# Drosophila melanogaster RpL39 Large ribosomal subunit protein eL39

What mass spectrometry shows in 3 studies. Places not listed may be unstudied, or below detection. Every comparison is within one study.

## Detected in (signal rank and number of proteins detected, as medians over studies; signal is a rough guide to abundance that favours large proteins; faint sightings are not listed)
• S2R+ cells  #2800 of 4200 (1 study)

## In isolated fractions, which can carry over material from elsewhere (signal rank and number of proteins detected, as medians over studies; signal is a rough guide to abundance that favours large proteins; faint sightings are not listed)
• S2 cells, lipid droplets  #600 of 4100 (1 study)

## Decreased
• P. entomophila infection (16 h) vs uninfected [dissected guts of adult female Drosophila melanogaster]: 1.5-fold (n=5)